**Pseudomonas aeruginosa panC – Pantothenate synthetase**

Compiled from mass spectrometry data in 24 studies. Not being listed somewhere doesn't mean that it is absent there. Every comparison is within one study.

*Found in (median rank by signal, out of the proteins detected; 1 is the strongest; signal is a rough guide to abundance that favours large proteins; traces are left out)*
- cultured cells (Pseudomonas aeruginosa with Pseudomonas phage WCHPA-P1)	rank 280 of 3400 (1 study)
- cultured cells (Pseudomonas aeruginosa with Pseudomonas phage phiKZ)	rank 630 of 3000 (2 studies, 560 to 700)
- cultured cells	rank 690 of 2700 (19 studies, middle half 500 to 920)
- intracellular in epithelial cells (Pseudomonas aeruginosa with Homo sapiens)	rank 1200 of 4200 (1 study)

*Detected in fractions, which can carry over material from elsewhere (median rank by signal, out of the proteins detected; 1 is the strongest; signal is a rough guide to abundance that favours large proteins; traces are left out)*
- cultured cells, soluble fraction	rank 520 of 2200 (1 study)
- cultured cells, membranes	rank 920 of 3600 (1 study)

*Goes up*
- Pseudomonas aeruginosa UCBPP-PA14 cells in MOPS minimal medium; nutrient-replete growth vs 48 h nitrogen starvation: 3.2x (n=4)

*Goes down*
- Pseudomonas aeruginosa clinical isolate LESB58 grown in cation-adjusted Mueller-Hinton broth; carbenicillin (4 h) vs untreated 4 h control: 2x (n=4)

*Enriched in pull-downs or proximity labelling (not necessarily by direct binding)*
- probe-labelled, biotin-enriched proteins from Pseudomonas aeruginosa PAO1 cells; heme probe IW02 vs DMSO: 2.5x (n=4)
- probe-labelled, biotin-enriched proteins from Pseudomonas aeruginosa PAO1 cells; heme probe IW28 vs DMSO: 2.3x (n=4)